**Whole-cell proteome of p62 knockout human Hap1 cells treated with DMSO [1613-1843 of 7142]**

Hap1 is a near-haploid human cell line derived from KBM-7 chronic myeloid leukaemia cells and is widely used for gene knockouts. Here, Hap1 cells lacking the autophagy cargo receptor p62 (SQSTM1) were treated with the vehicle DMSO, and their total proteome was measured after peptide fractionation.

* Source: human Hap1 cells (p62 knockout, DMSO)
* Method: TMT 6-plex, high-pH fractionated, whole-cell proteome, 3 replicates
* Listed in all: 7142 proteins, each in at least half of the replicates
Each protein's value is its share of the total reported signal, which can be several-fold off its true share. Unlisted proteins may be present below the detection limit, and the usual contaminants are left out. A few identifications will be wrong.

rank	symbol	protein	share (%)
1613	GLRX3	Glutaredoxin-3	0.018
1614	PRPF4	U4/U6 small nuclear ribonucleoprotein Prp4	0.018
1615	MPHOSPH8	M-phase phosphoprotein 8	0.018
1616	CLNS1A	Methylosome subunit pICln	0.018
1617	PNP	Purine nucleoside phosphorylase	0.018
1618	TRIP13	Pachytene checkpoint protein 2 homolog	0.018
1619	MIS18A	Protein Mis18-alpha	0.018
1620	ARMT1	Damage-control phosphatase ARMT1	0.018
1621	ANAPC1	Anaphase-promoting complex subunit 1	0.018
1622	ELOC	Elongin-C	0.018
1623	MRPS31	Small ribosomal subunit protein mS31	0.018
1624	CCDC88A	Girdin	0.018
1625	ACAT2	Acetyl-CoA acetyltransferase, cytosolic	0.018
1626	RAE1	mRNA export factor RAE1	0.018
1627	TM9SF4	Transmembrane 9 superfamily member 4	0.018
1628	RAB21	Ras-related protein Rab-21	0.018
1629	STX7	Syntaxin-7	0.018
1630	MRPS23	Small ribosomal subunit protein mS23	0.018
1631	TWF1	Twinfilin-1	0.018
1632	MRI1	Methylthioribose-1-phosphate isomerase	0.018
1633	CYCS	Cytochrome c	0.018
1634	PPIL4	Peptidyl-prolyl cis-trans isomerase-like 4	0.018
1635	ZNF281	Zinc finger protein 281	0.018
1636	AP3M1	AP-3 complex subunit mu-1	0.018
1637	TRRAP	Transformation/transcription domain-associated protein	0.018
1638	DBNL	Drebrin-like protein	0.018
1639	VAC14	Protein VAC14 homolog	0.018
1640	UQCRC1	Cytochrome b-c1 complex subunit 1, mitochondrial	0.018
1641	CHMP4B	Charged multivesicular body protein 4b	0.018
1642	RAVER1	Ribonucleoprotein PTB-binding 1	0.018
1643	FRG1	Protein FRG1	0.017
1644	SLC16A1	Monocarboxylate transporter 1	0.017
1645	UBE2S	Ubiquitin-conjugating enzyme E2 S	0.017
1646	ERO1A	ERO1-like protein alpha	0.017
1647	TMED2	Transmembrane emp24 domain-containing protein 2	0.017
1648	RANBP3	Ran-binding protein 3	0.017
1649	GNAS	Guanine nucleotide-binding protein G(s) subunit alpha isoforms short	0.017
1650	DSTN	Destrin	0.017
1651	FN1	Fibronectin	0.017
1652	TCAF1	TRPM8 channel-associated factor 1	0.017
1653	MOSPD2	Motile sperm domain-containing protein 2	0.017
1654	ASCC3	Activating signal cointegrator 1 complex subunit 3	0.017
1655	ITGAV	Integrin alpha-V	0.017
1656	MRPL11	Large ribosomal subunit protein uL11m	0.017
1657	ZW10	Centromere/kinetochore protein zw10 homolog	0.017
1658	PRPSAP2	Phosphoribosyl pyrophosphate synthase-associated protein 2	0.017
1659	EIF3F	Eukaryotic translation initiation factor 3 subunit F	0.017
1660	COLGALT1	Procollagen galactosyltransferase 1	0.017
1661	KIFC1	Kinesin-like protein KIFC1	0.017
1662	GOLGA3	Golgin subfamily A member 3	0.017
1663	TTK	Dual specificity protein kinase TTK	0.017
1664	CHD3	Chromodomain-helicase-DNA-binding protein 3	0.017
1665	PDXDC1	Pyridoxal-dependent decarboxylase domain-containing protein 1	0.017
1666	RTF2	Replication termination factor 2	0.017
1667	ABCB1	ATP-dependent translocase ABCB1	0.017
1668	SNRPA1	U2 small nuclear ribonucleoprotein A'	0.017
1669	CSNK2B	Casein kinase II subunit beta	0.017
1670	PPP6R3	Serine/threonine-protein phosphatase 6 regulatory subunit 3	0.017
1671	ZYX	Zyxin	0.017
1672	DHX16	Pre-mRNA-splicing factor ATP-dependent RNA helicase DHX16	0.017
1673	ATP2B4	Plasma membrane calcium-transporting ATPase 4	0.017
1674	ENO2	Gamma-enolase	0.017
1675	HNRNPH2	Heterogeneous nuclear ribonucleoprotein H2	0.017
1676	MAPK1	Mitogen-activated protein kinase 1	0.017
1677	CFL2	Cofilin-2	0.017
1678	CLTA	Clathrin light chain A	0.017
1679	NVL	Nuclear valosin-containing protein-like	0.017
1680	URB2	Unhealthy ribosome biogenesis protein 2 homolog	0.017
1681	CDH2	Cadherin-2	0.017
1682	PSME3IP1	PSME3-interacting protein	0.017
1683	ITGA2	Integrin alpha-2	0.017
1684	DHRS7	Dehydrogenase/reductase SDR family member 7	0.017
1685	PALS2	Protein PALS2	0.017
1686	SCAMP1	Secretory carrier-associated membrane protein 1	0.017
1687	CHP1	Calcineurin B homologous protein 1	0.017
1688	ODR4	Protein odr-4 homolog	0.017
1689	SPECC1	Cytospin-B	0.017
1690	ATL2	Atlastin-2	0.017
1691	ERBIN	Erbin	0.017
1692	SLC27A4	Long-chain fatty acid transport protein 4	0.017
1693	ALDH6A1	Methylmalonate-semialdehyde/malonate-semialdehyde dehydrogenase [acylating], mitochondrial	0.017
1694	TYMS	Thymidylate synthase	0.017
1695	EEFSEC	Selenocysteine-specific elongation factor	0.017
1696	POLE	DNA polymerase epsilon catalytic subunit A	0.017
1697	ADRM1	Proteasomal ubiquitin receptor ADRM1	0.017
1698	CPSF1	Cleavage and polyadenylation specificity factor subunit 1	0.017
1699	SRI	Sorcin	0.017
1700	MARCKSL1	MARCKS-related protein	0.017
1701	FAM120A	Constitutive coactivator of PPAR-gamma-like protein 1	0.017
1702	USP48	Ubiquitin carboxyl-terminal hydrolase 48	0.017
1703	APP	Amyloid-beta precursor protein	0.017
1704	SRBD1	S1 RNA-binding domain-containing protein 1	0.017
1705	SEH1L	Nucleoporin SEH1	0.017
1706	NDUFA8	NADH dehydrogenase [ubiquinone] 1 alpha subcomplex subunit 8	0.017
1707	SUGP1	SURP and G-patch domain-containing protein 1	0.017
1708	TM9SF2	Transmembrane 9 superfamily member 2	0.017
1709	GHITM	Growth hormone-inducible transmembrane protein	0.017
1710	KIFBP	KIF-binding protein	0.017
1711	USP15	Ubiquitin carboxyl-terminal hydrolase 15	0.017
1712	ARF4	ADP-ribosylation factor 4	0.017
1713	POLR3D	DNA-directed RNA polymerase III subunit RPC4	0.017
1714	PIK3C2A	Phosphatidylinositol 4-phosphate 3-kinase C2 domain-containing subunit alpha	0.017
1715	MAP2K2	Dual specificity mitogen-activated protein kinase kinase 2	0.017
1716	SCAF1	Splicing factor, arginine/serine-rich 19	0.017
1717	METTL3	N(6)-adenosine-methyltransferase catalytic subunit METTL3	0.017
1718	METAP2	Methionine aminopeptidase 2	0.017
1719	CDK5	Cyclin-dependent kinase 5	0.017
1720	MTA1	Metastasis-associated protein MTA1	0.017
1721	FAM3C	Protein FAM3C	0.017
1722	SDAD1	Protein SDA1 homolog	0.017
1723	MTCH2	Mitochondrial carrier homolog 2	0.017
1724	YBX3	Y-box-binding protein 3	0.017
1725	NECTIN2	Nectin-2	0.017
1726	NELFCD	Negative elongation factor C/D	0.017
1727	H0YC42	Tumor protein D52	0.017
1728	ZNRD2	Protein ZNRD2	0.017
1729	PPAN	Suppressor of SWI4 1 homolog	0.017
1730	COPS3	COP9 signalosome complex subunit 3	0.017
1731	PSME3	Proteasome activator complex subunit 3	0.017
1732	NANS	N-acetylneuraminate-9-phosphate synthase	0.017
1733	SRSF7	Serine/arginine-rich splicing factor 7	0.017
1734	ECHS1	Enoyl-CoA hydratase, mitochondrial	0.017
1735	TMA7/TMA7B	Translation machinery-associated protein 7	0.017
1736	EHD4	EH domain-containing protein 4	0.017
1737	DLG1	Disks large homolog 1	0.017
1738	DECR1	2,4-dienoyl-CoA reductase [(3E)-enoyl-CoA-producing], mitochondrial	0.017
1739	SSR1	Translocon-associated protein subunit alpha	0.017
1740	PRPS2	Ribose-phosphate pyrophosphokinase 2	0.017
1741	GOLM2	Protein GOLM2	0.017
1742	EIF2D	Eukaryotic translation initiation factor 2D	0.017
1743	GK/GK3	Glycerol kinase	0.017
1744	NAE1	NEDD8-activating enzyme E1 regulatory subunit	0.017
1745	RRAS2	Ras-related protein R-Ras2	0.017
1746	MACO1	Macoilin	0.017
1747	PIN4	Peptidyl-prolyl cis-trans isomerase NIMA-interacting 4	0.017
1748	TEX264	Testis-expressed protein 264	0.017
1749	CHD8	Chromodomain-helicase-DNA-binding protein 8	0.016
1750	ZNF512B	Zinc finger protein 512B	0.016
1751	DCTN4	Dynactin subunit 4	0.016
1752	AKAP13	A-kinase anchor protein 13	0.016
1753	DHX8	ATP-dependent RNA helicase DHX8	0.016
1754	ANXA4	Annexin A4	0.016
1755	SETD3	Actin-histidine N-methyltransferase	0.016
1756	CREBBP	CREB-binding protein	0.016
1757	MBD3	Methyl-CpG-binding domain protein 3	0.016
1758	APEH	Acylamino-acid-releasing enzyme	0.016
1759	TRMT6	tRNA (adenine(58)-N(1))-methyltransferase non-catalytic subunit TRM6	0.016
1760	CYB5B	Cytochrome b5 type B	0.016
1761	CRNKL1	Crooked neck-like protein 1	0.016
1762	PARD3	Partitioning defective 3 homolog	0.016
1763	PDHX	Pyruvate dehydrogenase protein X component, mitochondrial	0.016
1764	GABPA	GA-binding protein alpha chain	0.016
1765	TIMMDC1	Complex I assembly factor TIMMDC1, mitochondrial	0.016
1766	PLCG1	1-phosphatidylinositol 4,5-bisphosphate phosphodiesterase gamma-1	0.016
1767	BCAS2	Pre-mRNA-splicing factor SPF27	0.016
1768	SCP2	Sterol carrier protein 2	0.016
1769	TBL1XR1	F-box-like/WD repeat-containing protein TBL1XR1	0.016
1770	NGDN	Neuroguidin	0.016
1771	PFN2	Profilin-2	0.016
1772	NDUFS2	NADH dehydrogenase [ubiquinone] iron-sulfur protein 2, mitochondrial	0.016
1773	TRIP4	Activating signal cointegrator 1	0.016
1774	YES1	Tyrosine-protein kinase Yes	0.016
1775	SCAF4	SR-related and CTD-associated factor 4	0.016
1776	LRRC47	Leucine-rich repeat-containing protein 47	0.016
1777	PTRH2	Peptidyl-tRNA hydrolase 2, mitochondrial	0.016
1778	PSMB5	Proteasome subunit beta type-5	0.016
1779	TSFM	Elongation factor Ts, mitochondrial	0.016
1780	SETD2	Histone-lysine N-methyltransferase SETD2	0.016
1781	TP53BP2	Apoptosis-stimulating of p53 protein 2	0.016
1782	PPIE	Peptidyl-prolyl cis-trans isomerase E	0.016
1783	COG4	Conserved oligomeric Golgi complex subunit 4	0.016
1784	PFDN5	Prefoldin subunit 5	0.016
1785	DCK	Deoxycytidine kinase	0.016
1786	MARK3	MAP/microtubule affinity-regulating kinase 3	0.016
1787	PDZD8	PDZ domain-containing protein 8	0.016
1788	TXNDC12	Thioredoxin domain-containing protein 12	0.016
1789	EIF2AK2	Interferon-induced, double-stranded RNA-activated protein kinase	0.016
1790	KLC2	Kinesin light chain 2	0.016
1791	RFC5	Replication factor C subunit 5	0.016
1792	SPC25	Kinetochore protein Spc25	0.016
1793	DCAF13	DDB1- and CUL4-associated factor 13	0.016
1794	PACSIN2	Protein kinase C and casein kinase substrate in neurons protein 2	0.016
1795	PPP4R1	Serine/threonine-protein phosphatase 4 regulatory subunit 1	0.016
1796	ISY1	Pre-mRNA-splicing factor ISY1 homolog	0.016
1797	TFIP11	Tuftelin-interacting protein 11	0.016
1798	METAP1	Methionine aminopeptidase 1	0.016
1799	ERLIN2	Erlin-2	0.016
1800	GRB2	Growth factor receptor-bound protein 2	0.016
1801	NOP16	Nucleolar protein 16	0.016
1802	CNNM4	Metal transporter CNNM4	0.016
1803	CHEK1	Serine/threonine-protein kinase Chk1	0.016
1804	RBM27	RNA-binding protein 27	0.016
1805	GLYR1	Cytokine-like nuclear factor N-PAC	0.016
1806	ACADM	Medium-chain specific acyl-CoA dehydrogenase, mitochondrial	0.016
1807	TCEAL4	Transcription elongation factor A protein-like 4	0.016
1808	ROBO1	Roundabout homolog 1	0.016
1809	RPS25	Small ribosomal subunit protein eS25	0.016
1810	CCDC93	Coiled-coil domain-containing protein 93	0.016
1811	CPSF3	Cleavage and polyadenylation specificity factor subunit 3	0.016
1812	AP1M1	AP-1 complex subunit mu-1	0.016
1813	TMEM209	Transmembrane protein 209	0.016
1814	EPPK1	Epiplakin	0.016
1815	CRK	Adapter molecule crk	0.016
1816	SAP18	Histone deacetylase complex subunit SAP18	0.016
1817	DIAPH3	Protein diaphanous homolog 3	0.016
1818	MFF	Mitochondrial fission factor	0.016
1819	NUP58	Nucleoporin p58/p45	0.016
1820	SAR1A	Small COPII coat GTPase SAR1A	0.016
1821	STUB1	E3 ubiquitin-protein ligase CHIP	0.016
1822	NUDT21	Cleavage and polyadenylation specificity factor subunit 5	0.016
1823	SH3PXD2B	SH3 and PX domain-containing protein 2B	0.016
1824	C19orf53	Leydig cell tumor 10 kDa protein homolog	0.016
1825	AP1G1	AP-1 complex subunit gamma-1	0.016
1826	SKA3	Spindle and kinetochore-associated protein 3	0.016
1827	RBM12	RNA-binding protein 12	0.016
1828	PSPH	Phosphoserine phosphatase	0.016
1829	NDUFB5	NADH dehydrogenase [ubiquinone] 1 beta subcomplex subunit 5, mitochondrial	0.016
1830	CUL4A	Cullin-4A	0.016
1831	YKT6	Synaptobrevin homolog YKT6	0.016
1832	ATP9A	Probable phospholipid-transporting ATPase IIA	0.016
1833	BAG2	BAG family molecular chaperone regulator 2	0.016
1834	CLPB	Mitochondrial disaggregase	0.016
1835	TIPRL	TIP41-like protein	0.016
1836	PDCL3	Phosducin-like protein 3	0.016
1837	THOC5	THO complex subunit 5	0.016
1838	CHAF1B	Chromatin assembly factor 1 subunit B	0.016
1839	MTOR	Serine/threonine-protein kinase mTOR	0.015
1840	RMDN3	Regulator of microtubule dynamics protein 3	0.015
1841	TMX2	Thioredoxin-related transmembrane protein 2	0.015
1842	ZNF622	Cytoplasmic 60S subunit biogenesis factor ZNF622	0.015
1843	AURKA	Aurora kinase A	0.015